Title: Elongation of fatty acids protein (TCDM_05391) in Trypanosoma cruzi

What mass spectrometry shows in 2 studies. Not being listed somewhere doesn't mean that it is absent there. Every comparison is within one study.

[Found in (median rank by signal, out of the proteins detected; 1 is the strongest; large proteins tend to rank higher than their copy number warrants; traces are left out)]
• cultured cells: no. 400 of 3400 (2 studies, 340 to 450)
• cultured cells (Trypanosoma cruzi with Rattus norvegicus): no. 1600 of 3100 (1 study)

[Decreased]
• metacyclic trypomastigotes vs epimastigotes, in Trypanosoma cruzi Sylvio X10 metacyclic trypomastigotes purified from culture vs Trypanosoma cruzi Sylvio X10 epimastigotes from axenic culture: 6.2× (n=4)
• amastigotes vs epimastigotes, in Trypanosoma cruzi Sylvio X10 amastigotes purified from infected H9-C2 cardiomyocyte cultures vs Trypanosoma cruzi Sylvio X10 epimastigotes from axenic culture: 6.2× (n=4)
• cell-derived trypomastigotes vs epimastigotes, in Trypanosoma cruzi Sylvio X10 cell culture-derived trypomastigotes from infected H9-C2 cardiomyocyte cultures vs Trypanosoma cruzi Sylvio X10 epimastigotes from axenic culture: 3.8× (n=4)